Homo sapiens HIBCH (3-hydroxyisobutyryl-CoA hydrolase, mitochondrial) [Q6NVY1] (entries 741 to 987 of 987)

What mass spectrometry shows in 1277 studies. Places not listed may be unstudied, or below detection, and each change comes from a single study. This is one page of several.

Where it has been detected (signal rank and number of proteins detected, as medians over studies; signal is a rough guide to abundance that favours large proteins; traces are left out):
LM3 cells  no. 3400 of 5300 (1 study)
RKO cells  no. 4000 of 7100 (4 studies, 3800 to 5000)
NIH:OVCAR-3 cells  no. 3300 of 4900 (1 study)
cholangiocytes  no. 4200 of 7500 (1 study)
IGROV1 cells  no. 3500 of 5200 (1 study)
OVSAHO cells  no. 3400 of 5000 (1 study)
cultured breast cell line  no. 4100 of 6900 (1 study)

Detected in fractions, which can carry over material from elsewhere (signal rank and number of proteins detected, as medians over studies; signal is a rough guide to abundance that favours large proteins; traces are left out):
liver, low-speed pellet  no. 180 of 3600 (1 study)
liver, mitochondria  no. 79 of 520 (1 study)
kidney tubulointerstitium, extracellular matrix-enriched fraction  no. 200 of 1500 (1 study)
glomerulus, cellular fraction  no. 270 of 2300 (1 study)
K562 cells, mitochondria soluble fraction  no. 300 of 2200 (1 study)
spinal cord, synaptoneurosomes  no. 500 of 5500 (1 study)
kidney tubulointerstitium, cellular fraction  no. 300 of 2000 (1 study)
fibroblasts, mitochondria  no. 350 of 2300 (1 study)
HEK293 cells, mitochondria  no. 390 of 2900 (5 studies, 340 to 1000)
HCT116 cells, mitochondria  no. 240 of 1000 (1 study)
HCT116 cells, nucleus  no. 560 of 4700 (1 study)
MIA PaCa-2 cells, soluble fraction  no. 370 of 2000 (1 study)
liver, S9 fraction  no. 240 of 850 (1 study)
T47D cells, mitochondria  no. 380 of 2100 (1 study)
liver, RIPA-soluble fraction  no. 400 of 2200 (1 study)
skeletal muscle, mitochondria-enriched fraction  no. 300 of 1100 (1 study)
HEK293T cells, mitochondria  no. 480 of 2800 (3 studies, 390 to 500)
substantia nigra, synaptosomes  no. 300 of 1100 (1 study)
U2OS cells, mitochondria-enriched membranes  no. 580 of 3900 (1 study)
HAP1 cells, mitochondria  no. 500 of 2700 (1 study)
U2OS cells, mitochondrial membranes  no. 580 of 3600 (1 study)
MOLM-13 cells, mitochondria  no. 460 of 2100 (1 study)
SH-SY5Y cells, mitochondria  no. 560 of 3000 (1 study)
liver, microsomes  no. 650 of 3800 (1 study)
Huh7 cells, cytoplasm  no. 800 of 5700 (1 study)
kidney organoids, cellular fraction  no. 680 of 4100 (1 study)
MDA-MB-231 cells, membranes  no. 720 of 4300 (1 study)
K562 cells, lysosomes  no. 680 of 3700 (1 study)
adipocytes, mitochondria  no. 500 of 2000 (1 study)
SW480 cells, culture medium  no. 790 of 5100 (1 study)
LoVo cells, culture medium  no. 530 of 2100 (1 study)
HEK293F cells, microsomes  no. 680 of 3500 (1 study)
iPSC-derived cortical neurons, insoluble fraction  no. 670 of 3200 (1 study)
angular gyrus, sarkosyl-insoluble fraction  no. 760 of 4000 (1 study)
lung adenocarcinoma cell lines, membranes  no. 570 of 2200 (1 study)
MCF-12F cells, mitochondria  no. 550 of 2100 (1 study)
cerebral cortex, sarkosyl-insoluble fraction  no. 520 of 1800 (1 study)
engineered vascular tissue, ECM-enriched extract (guanidine)  no. 1100 of 7800 (1 study)
iPSC-derived astrocytes, culture medium  no. 710 of 3100 (1 study)
retinal pigment epithelium, mitochondria-enriched fraction  no. 840 of 4100 (1 study)
engineered vascular tissue, soluble extract  no. 1200 of 8100 (1 study)
MDA-MB-231 cells, mitochondria  no. 600 of 2100 (1 study)
K562 cells, lysosomal insoluble fraction  no. 840 of 3600 (1 study)
LS1034 cells, culture medium  no. 1100 of 5700 (1 study)
brain, sarkosyl-insoluble fraction  no. 710 of 2500 (1 study)
kidney organoids, extracellular matrix  no. 840 of 3500 (1 study)
Caco-2 cells, membranes  no. 730 of 2600 (1 study)
PC-3 cells, membranes  no. 980 of 4600 (1 study)
RPMI 8226 cells, cell surface  no. 710 of 2400 (1 study)
pancreatic ductal adenocarcinoma cells, secretome  no. 820 of 3100 (1 study)
umbilical vein endothelial cells, mitochondria  no. 840 of 2900 (1 study)
bronchial epithelial cells, mucus  no. 990 of 4000 (1 study)
glioblastoma cells, mitochondria-associated membranes  no. 1400 of 7500 (1 study)
HEK293 cells, soluble fraction  no. 1100 of 4200 (1 study)
K562 cells, mitochondria  no. 920 of 3100 (1 study)
white matter, extracellular vesicles  no. 970 of 3500 (1 study)
lung cancer cell lines, culture medium  no. 1100 of 4100 (1 study)
HEK293 cells, nucleoplasm  no. 1100 of 3700 (2 studies, 1000 to 1100)
IMR-90 cells, insoluble fraction  no. 1500 of 7300 (1 study)
angular gyrus, Sarkosyl-soluble fraction  no. 1100 of 4000 (1 study)
SK-N-BE(2)-C cells, plasma membrane  no. 1400 of 4900 (1 study)
IMR-90 cells, soluble fraction  no. 1700 of 7100 (1 study)
HEK293F cells, cytoplasm  no. 1600 of 5700 (1 study)
LAPC-4 cells, extracellular vesicles  no. 1600 of 5600 (1 study)

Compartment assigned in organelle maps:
mitochondrion  U2OS cells, Flp-In 293 cells, MRC-5 cells, fibroblasts, HFFF2 cells, liver, HEK293 cells, SGBS adipocytes, THP-1 cells, iNeurons, iPSC-CMs, CFBE41o- cells, A549 cells

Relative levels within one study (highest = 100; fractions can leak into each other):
HCC1419 cells 100, CAL-51 cells 85, T47D cells 85, BT-20 cells 74, down to HCC1143 cells 54
HCC2157 cells 100, HCC1937 cells 66, HCC1599 cells 64, MDA-MB-453 cells 64, down to SUM185PE cells 40
hepatocytes 100, Kupffer cells 16, hepatic stellate cells 2, liver sinusoidal endothelial cells 1
HT-29 cells 100, induced pluripotent stem cells 73, RKO cells 19
TOM-1 cells cell surface 100, BV-173 cells cell surface 87, RS4;11 cells cell surface 80, EBV B lymphoblastoid cells cell surface 69, down to SEM cells cell surface 22
HL-60 cells 100, HEL92.1.7 cells 99, SD-1 cells 82, SIG-M5 cells 78, down to OCI-AML2 cells 24
SH-4 cells 100, G-361 cells 67, SK-MEL-1 cells 60, RPMI-7951 cells 56, down to A375 cells 46
TT cells 100, KYSE-270 cells 55, SU.86.86 cells 41, COR-L24 cells 37
Caco-2 cells membranes 100, PNT2 cells membranes 6
adipocytes 100, white adipose tissue 61, stromal vascular fraction 42
HepG2 cells 100, HuH-1 cells 84, PLC/PRF/5 cells 60, Huh7 cells 44, down to SNU-387 cells 28
NCI-H2030 cells 100, Jurkat cells 78, K562 cells 77, SK-MEL-147 cells 71, down to LPS141 cells 28
AsPC-1 cells 100, SW1990 cells 77, MIA PaCa-2 cells 76, PANC-1 cells 58, down to HPAC cells 31
HepG2 cells 100, HEK293 cells 80, Jurkat cells 78, LNCaP cells 60, down to RKO cells 6
HepG2 cells 100, HuH-1 cells 85, PLC/PRF/5 cells 60, Huh7 cells 44, down to PH5CH-LTm cells 25
NCI-H23 cells culture medium 100, NCI-H1437 cells culture medium 34, NCI-H1975 cells culture medium 26
KURAMOCHI cells 100, NIH:OVCAR-3 cells 41, IGROV1 cells 37, SK-OV-3 cells 37, down to JHOC-5 cells 23
gastric tumor tissue 100, gastric tumor tissue immune cells 54, gastric tumor stroma 43
fractions of neural stem cells: cytosol 100, whole 85, nucleus 32
K562 cells 100, NOMO-1 cells 51, MOLM-16 cells 49
fractions of HEK293T cells: whole 100, SEC61b-positive ER membrane vesicles 70, microsomes 36
fractions of MDA-MB-231 cells: motile vesicles 100, blebbisomes 38, large extracellular vesicles 26, small extracellular vesicles 2

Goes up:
6 Gy irradiation (48 h) vs untreated, in PBRM1 knockout cells — human 1BR3-hTERT immortalized fibroblasts — 1.5× (n=2)
adipogenic differentiation (14 days) vs undifferentiated — human bone marrow-derived mesenchymal stromal cells expanded in culture — 2× (n=5)
cortical organoids (BrainPhys medium) vs undifferentiated iPSCs — 10-week cortical organoids differentiated from human induced pluripotent stem cells vs human induced pluripotent stem cells (UCLiOO017-A-1 line) — 1.6× (n=3)
17-AAG vs DMSO, in CHIP knockout cells — human cultured cell line — 1.6× (n=3)
30 days of differentiation vs undifferentiated stem cells — human neocortex-derived neuroepithelial stem cell cultures — 7.8× (n=3)
60 days of differentiation vs undifferentiated stem cells — human neocortex-derived neuroepithelial stem cell cultures — 12× (n=3)
90 days of differentiation vs undifferentiated stem cells — human neocortex-derived neuroepithelial stem cell cultures — 12× (n=3)
120 days of differentiation vs undifferentiated stem cells — human neocortex-derived neuroepithelial stem cell cultures — 9× (n=2)
rosiglitazone vs solvent control — adipocytes differentiated in culture from stromal vascular fraction cells of human subcutaneous adipose tissue — 7.7× (n=7)
Barrett's esophagus vs normal esophagus — esophageal biopsies from humans — 2× (n=5)
5 µM FRB44 vs untreated — patient-derived GNS166 glioma stem cells cultured as adherent neural stem cell cultures — 1.7× (n=4)
5 µM FRB56 vs untreated — patient-derived GNS166 glioma stem cells cultured as adherent neural stem cell cultures — 1.7× (n=4)
hydrocortisone (2.75 µM, 48 h) vs vehicle — human H1944 lung adenocarcinoma cells grown after hormone deprivation — 1.5× (n=3)
gefitinib-resistant HCC827/GR vs parental HCC827 — human HCC827 lung adenocarcinoma cells — 2× (n=3)
cysteine-free medium vs complete medium (24 h) — human HEK293T cells — 1.5× (n=4)
day 12 of HC3X differentiation vs day 0 undifferentiated — human induced pluripotent stem cells undergoing hepatogenic differentiation — 2.2× (n=4)
day 20 of HC3X differentiation vs day 0 undifferentiated — human induced pluripotent stem cells undergoing hepatogenic differentiation — 2.5× (n=4)
narciclasine (24 h) vs DMSO — human HMC3 microglial cells — 2× (n=3)
Torin2 (24 h) vs DMSO — human HMC3 microglial cells — 2× (n=3)
induced hepatocytes vs iPSCs, both control — induced hepatocytes differentiated from human iPSCs in culture vs human induced pluripotent stem cells — 2.7× (n=5)
day 40 neurons vs undifferentiated iPSCs — human iPSC-derived NGN2-induced glial-free excitatory neurons (igNeurons) differentiated from iPSCs — 3× (n=3)
day 60 vs day 5 of maturation, wild type — human iPSC-derived cardiomyocytes — 2.8× (n=3)
day 60 vs day 5 of maturation, cTnC D65A mutant — human iPSC-derived cardiomyocytes — 1.9× (n=3)
day 13 of differentiation vs day 0 iPSCs — human Ff-I01 iPSCs differentiated into hepatocyte-like cells in 2D culture — 1.5× (n=3)
day 17 of differentiation vs day 0 iPSCs — human Ff-I01 iPSCs differentiated into hepatocyte-like cells in 2D culture — 2.4× (n=2)
day 21 of differentiation vs day 0 iPSCs — human Ff-I01 iPSCs differentiated into hepatocyte-like cells in 2D culture — 1.5× (n=3)
PMA vs untreated, in SNORD127-inactivated cells — human K562 cells with SNORD127 gene inactivated — 1.7× (n=3)
PMA vs untreated, in SNORD98-inactivated cells — human K562 cells with SNORD98 gene inactivated — 1.5× (n=4)
imatinib-resistant ImR vs parental K562, both drug-free — human K562 chronic myeloid leukemia cells and their imatinib-resistant derivative ImR — 1.4× (n=4)
differentiation day 2 (48 h) vs proliferating myoblasts (day -1) — immortalized human KM155C25 skeletal muscle satellite cells — 1.3× (n=3)
differentiation day 3 (72 h) vs proliferating myoblasts (day -1) — immortalized human KM155C25 skeletal muscle satellite cells — 1.4× (n=3)
differentiation day 4 (96 h) vs proliferating myoblasts (day -1) — immortalized human KM155C25 skeletal muscle satellite cells — 1.5× (n=3)
apalutamide-resistant vs parental — human LNCaP prostate cancer cells grown in 2D culture — 4.8× (n=3)
bicalutamide-resistant vs parental — human LNCaP prostate cancer cells grown as 3D organoids in matrix — 2.2× (n=4)
apalutamide-resistant vs parental — human LNCaP prostate cancer cells grown as 3D organoids in matrix — 2.7× (n=4)
10 nM R1881 vs ethanol vehicle — human LNCaP cells grown in charcoal-stripped serum medium — 2.8× (n=3)
compound T (48 h) vs DMSO — human LNCaP cells — 1.6× (n=3)
co-culture with neural progenitor cells vs spheroids alone — human MCF-7 breast cancer cells FACS-sorted from 3D spheroids — 1.4× (n=4)
CPYPP (10 µM, 24 h) vs untreated — human MDA-MB-435 cells — 1.9× (n=2)
E14 (1 µM, 18 h) vs DMSO — human MM.1S multiple myeloma cells — 2.1× (n=4)
day 21 neural stem cells vs day 0 iPSCs — 3D neural stem cell spheroids derived from human SBAD2 iPSCs by neural induction vs human SBAD2 induced pluripotent stem cells — 1.6× (n=5)
RMC-7977 (168 h) vs DMSO — human PANC-1 pancreatic cancer cells — 1.9× (n=3)
day 59 duct-like organoids vs day 13 pancreatic progenitors — pancreatic cells differentiated in vitro from human embryonic stem cell line HUES8 — 1.6× (n=3)
5 uM brequinar (24 h) vs DMSO — human PaTu-8988T pancreatic cancer cells — 1.4× (n=3)
castration-resistant LNCaP-AI vs hormone-naive LNCaP tumours — orthotopic tumours from human LNCaP prostate cancer cells grown in the prostate of male nude mice — 3.2× (n=3)
ZNF217 knockout vs wild type — human RC-K8 lymphoma cell clones — 1.6× (n=4)
day 8 vs day 0 of neuronal induction, 2D culture — human ReNcell neural stem cells differentiated into neurons — 1.4× (n=2)
day 18 vs day 0 of neuronal induction, 2D culture — human ReNcell neural stem cells differentiated into neurons — 1.9× (n=2)
day 3 vs day 0 of neuronal induction, 3D culture — human ReNcell neural stem cells differentiated into neurons — 1.3× (n=2)
day 8 vs day 0 of neuronal induction, 3D culture — human ReNcell neural stem cells differentiated into neurons — 1.3× (n=2)
day 18 vs day 0 of neuronal induction, 3D culture — human ReNcell neural stem cells differentiated into neurons — 1.4× (n=2)
differentiation for 10 days vs undifferentiated, wild type — human SH-SY5Y neuroblastoma cells — 2× (n=3)
long-term endurance training vs untrained, in women — vastus lateralis skeletal muscle of adult women — 1.5× (n=8)
FB23-2 (8 µM, 24 h) vs DMSO — patient-derived SU-DIPGXIII diffuse midline glioma cells — 2.4× (n=3)
Semliki Forest virus infection vs mock — human THP-1 cells — 1.5× (n=4)
MVA infection (12 h) vs mock-infected (12 h) — PMA-differentiated human THP-1 macrophages — 1.4× (n=2)
MVA infection with cytosine arabinoside (12 h) vs mock-infected (12 h) — PMA-differentiated human THP-1 macrophages — 1.4× (n=2)
PMA-differentiated M0 macrophages vs undifferentiated THP-1 monocytes — PMA-differentiated human THP-1 macrophages vs human THP-1 cells — 2.7× (n=3)
H2O2 (20 min) vs untreated — chromatin fraction of human U2OS cells — 1.5× (n=4)
H2O2 (60 min) vs untreated — chromatin fraction of human U2OS cells — 2.1× (n=4)

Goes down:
22Rv1 prostate cancer cells vs benign RWPE-1 cells, both in MEM — human 22Rv1 prostate cancer cells vs human RWPE-1 benign prostate epithelial cells — 2.2× (n=3)
TYW2 knockout vs wild type — human A375 melanoma cells — 1.6× (n=6)
Crohn's disease affected area vs control — ascending colon biopsies from pediatric patients — 2.2× (n=32)
ulcerative colitis affected area vs control — ascending colon biopsies from pediatric patients — 2.4× (n=30)
SARS-CoV-2 infection vs mock — primary human brain astrocytes cultured from healthy cortical tissue — 1.3× (n=3)
EBV infection (2 days) vs uninfected — primary B cells isolated from human peripheral blood and cultured — 1.5× (n=3)
EBV infection (4 days) vs uninfected — primary B cells isolated from human peripheral blood and cultured — 1.7× (n=3)
EBV infection (7 days) vs uninfected — primary B cells isolated from human peripheral blood and cultured — 1.5× (n=3)
EBV infection (14 days) vs uninfected — primary B cells isolated from human peripheral blood and cultured — 1.4× (n=3)
BT-549 triple-negative breast cancer cells vs non-tumorigenic MCF-10A cells — human BT-549 breast cancer cells vs human MCF-10A breast epithelial cells — 4.1× (n=9)
RS-35d (20 µM, 24 h) vs DMSO vehicle — human BxPC-3 pancreatic ductal adenocarcinoma cells — 2.7× (n=3)
hESC-macrophage engraftment vs no macrophages, day 3 — engineered cardiac microtissues from human embryonic stem cell-derived cardiomyocytes and fibroblasts — 1.5× (n=7)
hESC-macrophage engraftment vs no macrophages, day 14 — engineered cardiac microtissues from human embryonic stem cell-derived cardiomyocytes and fibroblasts — 1.7× (n=9)
96 h after BCR stimulation vs before stimulation — primary chronic lymphocytic leukemia B cells from peripheral blood of patients, cultured ex vivo — 1.8× (n=6)
colorectal cancer vs adenoma — colorectal carcinoma tissue vs colorectal adenoma tissue — 1.8× (n=30)
Q-VD-OPh vs DMSO vehicle — normal human epidermal keratinocytes cultured from neonatal foreskin — 2.3× (n=3)
AAV5 triple transfection (72 h) vs mock transfection — human FreeStyle 293-F (HEK293) suspension cells — 1.7× (n=3)
COX6B1 knockout vs wild type — human HEK293 cells — 1.7× (n=3)
ATP5F1B knockout vs wild type — human HEK293 cells — 1.5× (n=3)
HNF4A DNA-binding domain deletion vs wild type, at day 16 — immature hepatocytes (day 16 of differentiation) derived from human embryonic stem cells — 2.2× (n=4)
NCGC-6782 (1 µM, 24 h) vs DMSO — human HT-1080 cells — 1.6× (n=4)
aneurysm tissue without thrombus vs control aorta — infrarenal abdominal aorta tissue from human adults — 1.9× (n=5)
day 4 of differentiation vs day 0 iPSCs — human Ff-I01 iPSCs differentiated into hepatocyte-like cells in 2D culture — 1.7× (n=2)
chronic BRAF-inhibitor resistant vs parental, both DMSO-treated — human K029A melanoma cells — 1.7× (n=3)
HSP90beta knockout vs empty vector — human K562 cells — 2× (n=5)
ATP6V1E1 knockdown vs non-targeting control — lysosomes isolated by Lyso-IP from human K562 CRISPRi cells (total lysosomal extract) — 1.3× (n=3)
chromophobe renal cell carcinoma tumour vs adjacent healthy kidney tissue — adjacent non-tumour kidney tissue from patients with chromophobe renal cell carcinoma — 12× (n=10)
diabetic kidney disease vs non-diseased kidney — formalin-fixed paraffin-embedded kidney explant tissue from humans — 1.7× (n=5)
hepatocellular carcinoma tumor vs adjacent non-tumor tissue — liver tissue from patients with hepatocellular carcinoma — 2.3× (n=124)
hepatocellular carcinoma tumor vs matched adjacent non-tumor tissue — liver tissue of hepatocellular carcinoma patients — 2.1× (n=8)
lymphocyte-rich hepatocellular carcinoma vs adjacent normal tissue — formalin-fixed paraffin-embedded liver tissue from patients with hepatocellular carcinoma — 1.6× (n=13)
hepatocellular carcinoma tumor vs adjacent non-tumorous liver — immune cell-depleted cell pellets (tumor, hepatocyte and stromal cells) from liver tissue of patients with hepatocellular carcinoma — 1.9× (n=29)
severe alcohol-related hepatitis vs healthy liver — RIPA-soluble protein fraction of human liver tissue — 2.2× (n=11)
severe alcohol-related hepatitis vs alcohol-related cirrhosis — RIPA-soluble protein fraction of human liver tissue — 1.8× (n=12)
severe alcohol-related hepatitis vs alcohol-related cirrhosis — RIPA-insoluble protein fraction of human liver tissue — 2× (n=11)
LNCaP prostate cancer cells vs benign RWPE-1 cells, both in MEM — human LNCaP prostate cancer cells vs human RWPE-1 benign prostate epithelial cells — 2× (n=3)
large cell neuroendocrine carcinoma vs adenocarcinoma — early-stage non-small cell lung cancer tumours — 1.3× (n=10)
squamous cell carcinoma vs adenocarcinoma — primary non-small cell lung tumours from patients — 2.3× (n=24)
TR-57 (150 nM, 48 h) vs DMSO vehicle — human MDA-MB-231 triple-negative breast cancer cells — 4.2× (n=11)
MDA-MB-231 triple-negative breast cancer cells vs non-tumorigenic MCF-10A cells — human MDA-MB-231 breast cancer cells vs human MCF-10A breast epithelial cells — 4.1× (n=9)
formalin-fixed paraffin-embedded vs fresh frozen preservation — WHO grade I meningioma tumour tissue from patients — 2× (n=8)
acinar cell carcinoma vs normal — formalin-fixed paraffin-embedded pancreas tissue from people — 2.1× (n=9)
pancreatoblastoma vs normal — formalin-fixed paraffin-embedded pancreas tissue from people — 2.5× (n=9)
pancreatic ductal adenocarcinoma vs normal — formalin-fixed paraffin-embedded pancreas tissue from people — 4.2× (n=9)
PC3 prostate cancer cells vs benign RWPE-1 cells, both in MEM — human PC3 prostate cancer cells vs human RWPE-1 benign prostate epithelial cells — 1.6× (n=3)
48 h after enzymatic dissociation vs undissociated monolayer — human induced pluripotent stem cell-derived retinal pigment epithelium monolayers — 1.3× (n=3)
7 days after wounding vs 1 day after wounding — full-thickness skin biopsies from leg wounds of healthy older adults — 1.5× (n=14)
periprosthetic joint infection vs non-infectious arthroplasty failure — sonicate fluid from arthroplasty components removed at revision surgery from people — 1.9× (n=24)
type B3 thymoma vs type A thymoma — human thymus tissue — 2.6× (n=5)
32 °C vs 37 °C in CPSF6 knockdown cells — human U-2 OS osteosarcoma cells — 1.7× (n=4)
olaparib vs DMSO, both ARH3 knockout with 90 min H2O2 — chromatin fraction of human U2OS ARH3 knockout cells — 2.4× (n=4)

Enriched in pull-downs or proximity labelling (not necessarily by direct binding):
FLAG-AK2 pull-down vs empty vector pull-down, both SDA crosslinked in cells — anti-FLAG pull-downs from human 293 cells transfected with FLAG-AK2 vs anti-FLAG pull-downs from human 293 cells transfected with empty vector — 2.2× (n=3)
HA lysosome IP vs FLAG control IP, both DMSO-treated — lysosome immunoprecipitates (LysoIP, HA-tagged) from patient-derived glioblastoma stem-like cells vs FLAG-tag control immunoprecipitates from patient-derived glioblastoma stem-like cells — 2.4× (n=4)
MTS-APEX2 labelling pull-down vs negative control — streptavidin pull-downs of biotin-labelled proteins from human HEK293 cells expressing mitochondrial matrix-targeted APEX2 — quantified only in MTS-APEX2 (n=3)
K57A-Rlig1 pull-down vs bead control, menadione-treated cells — pull-downs with recombinant K57A-Rlig1 from lysates of human HEK293 Rlig1-knockout cells vs pull-downs with beads alone from lysates of human HEK293 Rlig1-knockout cells — quantified only in K57A-Rlig1 (n=3)
CPOX-HA pull-down vs mock — anti-HA pull-downs from human HEK293 cells — 3.2× (n=4)
AIFM1-HA pull-down vs mock — anti-HA pull-downs from human HEK293T AIFM1 knockout cells — quantified only in AIFM1-HA (n=4)
AFG3L2-His pull-down vs cells without His-tagged bait — anti-His pull-downs from human HEK293T Flp-In T-REx cells after DSP cross-linking and digitonin lysis — 2.3× (n=4)
TLR7 probe vs IgG control — streptavidin pull-downs of cell-surface proximity-labelled human MEL562 melanoma cells — 8.6× (n=3)

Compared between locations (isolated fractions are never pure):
primary adipocytes vs stromal vascular fraction — Homo sapiens — 2.3× higher (n=7)
density fraction 4 (endo-lysosomal-enriched EVs) vs fraction 1 (plasma membrane-enriched EVs) — extracellular vesicles isolated by density gradient from postmortem brain tissue of individuals with Alzheimer's disease — 2.1× lower (n=8)
density fraction 7 (mitochondria-enriched EVs) vs fraction 4 (endo-lysosomal-enriched EVs) — extracellular vesicles isolated by density gradient from postmortem brain tissue of individuals with Alzheimer's disease — 1.9× higher (n=8)
immune-enriched vs tumor-enriched cellular neighborhood — archival FFPE triple-negative breast cancer tissue, laser-microdissected cellular neighborhoods — 2.5× lower (n=4)
membrane/organelle fraction vs cytosol, resting cells — Homo sapiens CD4+ T cells — 3.5× higher (n=3)
supermeres vs extracellular vesicle pellet, 2D culture — conditioned medium of human DiFi colorectal cancer cells — quantified only in Supermere 2D (n=3)
epithelium overlying fibroblastic foci vs IPF alveoli — laser-capture microdissected formalin-fixed lung tissue from humans — 1.9× higher (n=11)
foreskin fibroblasts vs H9 embryonic stem cells — Homo sapiens — 1.5× lower (n=3)
foreskin fibroblasts vs HS980 embryonic stem cells — Homo sapiens — 1.4× lower (n=3)
tumor cell regions vs cancer-associated fibroblast regions — Homo sapiens — 2.2× higher (n=3)
HCT116 vs HCT15 cells, both with BSA vehicle — Homo sapiens — 1.5× higher (n=6)
nuclear fraction vs cytoplasmic fraction — Homo sapiens HEK293F cells — quantified only in cytoplasm input (n=4)
microsomes vs cell lysate — human HEK293T cells expressing cleavable epitope-tagged SEC61b — 2.8× lower (n=3)
hepatic stellate cells vs hepatocytes — Homo sapiens — 37× lower (n=3)
HepG2 cells vs PH5CH hepatocytes — Homo sapiens — 3.5× higher (n=3)
HT-29 cells vs iPSCs — Homo sapiens — 1.4× higher (n=3)
30,000 g pellet vs 10,000 g pellet — extracellular vesicles from conditioned medium of human Jurkat cells — 1.9× lower (n=3)
100,000 g pellet vs 10,000 g pellet — extracellular vesicles from conditioned medium of human Jurkat cells — 6.4× lower (n=3)
KURAMOCHI vs OVSAHO cells — Homo sapiens — 2.6× higher (n=6)
KURAMOCHI vs NIHOVCAR3 cells — Homo sapiens — 2.3× higher (n=6)
KURAMOCHI vs CAOV3 cells — Homo sapiens — 2.7× higher (n=6)
liver sinusoidal endothelial cells vs hepatocytes — Homo sapiens — 70× lower (n=3)
MoVes vs small EVs — extracellular vesicles from human MDA-MB-231 breast cancer cells — 47× higher (n=3)
nucleus vs whole cell input — human neural stem cells — 2.7× lower (n=4)
nucleus vs cytosol — human neural stem cells — 3.1× lower (n=4)
hSYN1::dTomato+ neurons vs SOX2::EGFP+ progenitors at day 40 — Homo sapiens — 1.4× lower (n=3)
islets vs exocrine tissue, non-pregnant — Homo sapiens — 1.7× lower (n=6)
stroma vs tumor epithelium — Homo sapiens — 3.9× lower (n=15)
RKO cells vs iPSCs — Homo sapiens — 3.7× lower (n=3)
skull vs pelvis — Homo sapiens — 1.5× lower (n=15)
fibroblast-like synoviocytes vs mesenchymal stromal cells — Homo sapiens — 1.6× higher (n=5)

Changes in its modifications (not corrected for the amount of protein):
S234 phosphorylation (Q6NVY1): 10% serum (10 min) vs untreated — human DLD-1 cells — 17× lower (n=4)
S234 phosphorylation (Q6NVY1): 10% serum (10 min) vs untreated — human ML-1 cells — 7.3× lower (n=4)
S236 phosphorylation (Q6NVY1): 10% serum (10 min) vs untreated — human cardiac myocytes (HCM) in culture — 6.9× higher (n=4)